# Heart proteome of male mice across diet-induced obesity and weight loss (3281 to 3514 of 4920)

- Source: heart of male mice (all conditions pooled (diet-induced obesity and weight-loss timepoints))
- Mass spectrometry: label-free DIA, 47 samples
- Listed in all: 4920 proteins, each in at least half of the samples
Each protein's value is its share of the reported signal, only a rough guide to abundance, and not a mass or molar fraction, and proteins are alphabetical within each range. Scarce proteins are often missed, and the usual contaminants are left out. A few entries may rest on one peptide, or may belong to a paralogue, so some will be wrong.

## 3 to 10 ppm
gene_name,protein
Aasdhppt,L-aminoadipate-semialdehyde dehydrogenase-phosphopantetheinyl transferase
Abhd18,Protein ABHD18
Acat2,"Acetyl-CoA acetyltransferase, cytosolic"
Agfg2,Arf-GAP domain and FG repeat-containing protein 2
Agps,"Alkyldihydroxyacetonephosphate synthase, peroxisomal"
Akap8,A-kinase anchor protein 8
Alkbh7,"Alpha-ketoglutarate-dependent dioxygenase alkB homolog 7, mitochondrial"
Alox5,Polyunsaturated fatty acid 5-lipoxygenase
Ano10,Anoctamin-10
Apc2,Adenomatous polyposis coli protein 2
Apob,Apolipoprotein B-100
Appl2,DCC-interacting protein 13-beta
Arfgap1,ADP-ribosylation factor GTPase-activating protein 1
Arhgdib,Rho GDP-dissociation inhibitor 2
Arhgef1,Rho guanine nucleotide exchange factor 1
Arrb1,Beta-arrestin-1
Ate1,Arginyl-tRNA--protein transferase 1
Atp2b4,Plasma membrane calcium-transporting ATPase 4
Bcl2l1,Bcl-2-like protein 1
C1qtnf9,Complement C1q and tumor necrosis factor-related protein 9
C8a,Complement component C8 alpha chain
Cars1,"Cysteine--tRNA ligase, cytoplasmic"
Cask,Peripheral plasma membrane protein CASK
Caskin2,Caskin-2
Cd163,Scavenger receptor cysteine-rich type 1 protein M130
Cd2ap,CD2-associated protein
Cdc42bpb,Serine/threonine-protein kinase MRCK beta
Cdkn1b,Cyclin-dependent kinase inhibitor 1B
Ceacam1,Cell adhesion molecule CEACAM1
CEFIP,Cardiac-enriched FHL2-interacting protein
Chmp2b,Charged multivesicular body protein 2b
Ciao1,Probable cytosolic iron-sulfur protein assembly protein CIAO1
Ciao3,Cytosolic iron-sulfur assembly component 3
Cnn2,Calponin-2
Colgalt1,Procollagen galactosyltransferase 1
Commd4,COMM domain-containing protein 4
Coq2,"4-hydroxybenzoate polyprenyltransferase, mitochondrial"
Cpeb2,Cytoplasmic polyadenylation element-binding protein 2
Cpne4,Copine-4
Cpsf3,Cleavage and polyadenylation specificity factor subunit 3
Csdc2,Cold shock domain-containing protein C2
Cul9,Cullin-9
Dcaf11,DDB1- and CUL4-associated factor 11
Dcxr,L-xylulose reductase
Ddx39a,ATP-dependent RNA helicase DDX39A
Ddx42,ATP-dependent RNA helicase DDX42
Dennd4c,DENN domain-containing protein 4C
Dip2a,Disco-interacting protein 2 homolog A
Dnajb5,DnaJ homolog subfamily B member 5
Dnajc7,DnaJ homolog subfamily C member 7
Dpp4,Dipeptidyl peptidase 4
Drap1,Dr1-associated corepressor
Dtd2,D-aminoacyl-tRNA deacylase 2
Dym,Dymeclin
Egfr,Epidermal growth factor receptor
Eif2b2,Translation initiation factor eIF2B subunit beta
Eif2s3x,"Eukaryotic translation initiation factor 2 subunit 3, X-linked"
Eif4ebp2,Eukaryotic translation initiation factor 4E-binding protein 2
Elp1,Elongator complex protein 1
Epm2aip1,EPM2A-interacting protein 1
Epn2,Epsin-2
Epn3,Epsin-3
Eps15,Epidermal growth factor receptor substrate 15
Exoc2,Exocyst complex component 2
Exoc4,Exocyst complex component 4
Fam210b,"Protein FAM210B, mitochondrial"
Fgf13,Fibroblast growth factor 13
Filip1,Filamin-A-interacting protein 1
Fkbp5,Peptidyl-prolyl cis-trans isomerase FKBP5
Fntb,Protein farnesyltransferase subunit beta
Fxyd2,Sodium/potassium-transporting ATPase subunit gamma
Gapvd1,GTPase-activating protein and VPS9 domain-containing protein 1
Gca,Grancalcin
Gclc,Glutamate--cysteine ligase catalytic subunit
Gcn1,Stalled ribosome sensor GCN1
Gfus,GDP-L-fucose synthase
Gga2,ADP-ribosylation factor-binding protein GGA2
Glb1,Beta-galactosidase
Glrx2,"Glutaredoxin-2, mitochondrial"
Gltp,Glycolipid transfer protein
Golga1,Golgin subfamily A member 1
Gpc4,Glypican-4
Gripap1,GRIP1-associated protein 1
Gtpbp1,GTP-binding protein 1
Hcls1,Hematopoietic lineage cell-specific protein
Heatr3,HEAT repeat-containing protein 3
Hspa12a,Heat shock 70 kDa protein 12A
Igbp1,Immunoglobulin-binding protein 1
Iglc2,Ig lambda-2 chain C region
Insr,Insulin receptor
Ipo9,Importin-9
Irf3,Interferon regulatory factor 3
Isoc2b,Isochorismatase domain-containing protein 2B
Itsn1,Intersectin-1
Kcnq1,Potassium voltage-gated channel subfamily KQT member 1
Khdrbs3,"KH domain-containing, RNA-binding, signal transduction-associated protein 3"
Kif21a,Kinesin-like protein KIF21A
Klc1,Kinesin light chain 1
Kpna2,Importin subunit alpha-1
Lgsn,Lengsin
Lipa,Lysosomal acid lipase/cholesteryl ester hydrolase
Lman2l,VIP36-like protein
Lrrc2,Leucine-rich repeat-containing protein 2
Lztfl1,Leucine zipper transcription factor-like protein 1
Mapk8ip3,C-Jun-amino-terminal kinase-interacting protein 3
Mark3,MAP/microtubule affinity-regulating kinase 3
Mbd2,Methyl-CpG-binding domain protein 2
Metap1d,"Methionine aminopeptidase 1D, mitochondrial"
Mettl9,Protein-L-histidine N-pros-methyltransferase
Mia2,Melanoma inhibitory activity protein 2
Minpp1,Multiple inositol polyphosphate phosphatase 1
Mob4,MOB-like protein phocein
Mon2,Protein MON2 homolog
Mpp7,MAGUK p55 subfamily member 7
Mrpl35,Large ribosomal subunit protein bL35m
Mrpl42,Large ribosomal subunit protein mL42
Ncdn,Neurochondrin
Nde1,Nuclear distribution protein nudE homolog 1
Nek3,Serine/threonine-protein kinase Nek3
Nes,Nestin
Nfkb2,Nuclear factor NF-kappa-B p100 subunit
Ngp,Neutrophilic granule protein
Nmi,N-myc-interactor
Nrdc,Nardilysin
Nrp1,Neuropilin-1
Nudt12,NAD-capped RNA hydrolase NUDT12
Nudt5,ADP-sugar pyrophosphatase
Osbpl2,Oxysterol-binding protein-related protein 2
Otud4,OTU domain-containing protein 4
P01786,Ig heavy chain V region MOPC 47A
P04940,Ig kappa chain V-VI region NQ2-17.4.1
P4ha1,Prolyl 4-hydroxylase subunit alpha-1
Pacs1,Phosphofurin acidic cluster sorting protein 1
Pars2,"Probable proline--tRNA ligase, mitochondrial"
Pdap1,28 kDa heat- and acid-stable phosphoprotein
Pde4a,"3',5'-cyclic-AMP phosphodiesterase 4A"
Pde6c,"Cone cGMP-specific 3',5'-cyclic phosphodiesterase subunit alpha'"
Pex16,Peroxisomal membrane protein PEX16
Pex5,Peroxisomal targeting signal 1 receptor
Pgam5,"Serine/threonine-protein phosphatase PGAM5, mitochondrial"
Phyhd1,Phytanoyl-CoA dioxygenase domain-containing protein 1
Pi4k2a,Phosphatidylinositol 4-kinase type 2-alpha
Pik3r1,Phosphatidylinositol 3-kinase regulatory subunit alpha
Pip4p1,"Type 1 phosphatidylinositol 4,5-bisphosphate 4-phosphatase"
Pip5k1a,Phosphatidylinositol 4-phosphate 5-kinase type-1 alpha
Pir,Pirin
Pkn2,Serine/threonine-protein kinase N2
Plcg1,"1-phosphatidylinositol 4,5-bisphosphate phosphodiesterase gamma-1"
Plekha6,Pleckstrin homology domain-containing family A member 6
Plod1,"Procollagen-lysine,2-oxoglutarate 5-dioxygenase 1"
Plpp7,Inactive phospholipid phosphatase 7
Pltp,Phospholipid transfer protein
Polr2h,"DNA-directed RNA polymerases I, II, and III subunit RPABC3"
Ppm1g,Protein phosphatase 1G
Ppp2r5b,Serine/threonine-protein phosphatase 2A 56 kDa regulatory subunit beta isoform
Ppp3cc,Serine/threonine-protein phosphatase 2B catalytic subunit gamma isoform
Prelid2,PRELI domain-containing protein 2
Prepl,Prolyl endopeptidase-like
Ptgis,Prostacyclin synthase
Ptpra,Receptor-type tyrosine-protein phosphatase alpha
Ptprz1,Receptor-type tyrosine-protein phosphatase zeta
Pxmp4,Peroxisomal membrane protein 4
Q9CWB7,Glutaredoxin-like protein C5orf63 homolog
Rab24,Ras-related protein Rab-24
Rab4b,Ras-related protein Rab-4B
Rabgap1l,Rab GTPase-activating protein 1-like
Rangap1,Ran GTPase-activating protein 1
Rcn2,Reticulocalbin-2
Rcn3,Reticulocalbin-3
Rela,Transcription factor p65
Retreg3,Reticulophagy regulator 3
Rfk,Riboflavin kinase
Rftn1,Raftlin
Rgcc,Regulator of cell cycle RGCC
Rilpl1,RILP-like protein 1
Rimoc1,RAB7A-interacting MON1-CCZ1 complex subunit 1
Rnf14,E3 ubiquitin-protein ligase RNF14
Rpa1,Replication protein A 70 kDa DNA-binding subunit
Rpa2,Replication protein A 32 kDa subunit
Rprd1b,Regulation of nuclear pre-mRNA domain-containing protein 1B
Ryr3,Ryanodine receptor 3
Sdhaf3,"Succinate dehydrogenase assembly factor 3, mitochondrial"
Sdsl,Serine dehydratase-like
Selenof,Selenoprotein F
Sephs1,"Selenide, water dikinase 1"
Septin10,Septin-10
Serac1,Protein SERAC1
Sf3b6,Splicing factor 3B subunit 6
Sfxn1,Sideroflexin-1
Sil1,Nucleotide exchange factor SIL1
Slc25a19,Mitochondrial thiamine pyrophosphate carrier
Slc25a32,Solute carrier family 25 member 32
Slc25a44,Solute carrier family 25 member 44
Smad2,Mothers against decapentaplegic homolog 2
Snap29,Synaptosomal-associated protein 29
Snap47,Synaptosomal-associated protein 47
Son,Protein SON
Srpk2,SRSF protein kinase 2
Srrm2,Serine/arginine repetitive matrix protein 2
Srsf5,Serine/arginine-rich splicing factor 5
Stard7,"StAR-related lipid transfer protein 7, mitochondrial"
Stk38,Serine/threonine-protein kinase 38
Stmn1,Stathmin
Strip2,Striatin-interacting proteins 2
Stx17,Syntaxin-17
Supt16h,FACT complex subunit SPT16
Syk,Tyrosine-protein kinase SYK
Tecpr1,Tectonin beta-propeller repeat-containing protein 1
Tfb2m,"Dimethyladenosine transferase 2, mitochondrial"
Thbd,Thrombomodulin
Tmem135,Transmembrane protein 135
Tmem201,Transmembrane protein 201
Tmem247,Transmembrane protein 247
Tnfaip8,Tumor necrosis factor alpha-induced protein 8
Top2b,DNA topoisomerase 2-beta
Tprkb,EKC/KEOPS complex subunit Tprkb
Trappc5,Trafficking protein particle complex subunit 5
Triap1,TP53-regulated inhibitor of apoptosis 1
Trim47,E3 ubiquitin-protein ligase TRIM47
Trpm4,Transient receptor potential cation channel subfamily M member 4
Tsr2,Pre-rRNA-processing protein TSR2 homolog
Ube2g1,Ubiquitin-conjugating enzyme E2 G1
Ube2h,Ubiquitin-conjugating enzyme E2 H
Ublcp1,Ubiquitin-like domain-containing CTD phosphatase 1
Ubr3,E3 ubiquitin-protein ligase UBR3
Use1,Vesicle transport protein USE1
Usf2,Upstream stimulatory factor 2
Vcan,Versican core protein
Vipas39,Spermatogenesis-defective protein 39 homolog
Vps35l,VPS35 endosomal protein-sorting factor-like
Yipf4,Protein YIPF4
Zc3h15,Zinc finger CCCH domain-containing protein 15
Zfand1,AN1-type zinc finger protein 1
Zng1,Zinc-regulated GTPase metalloprotein activator 1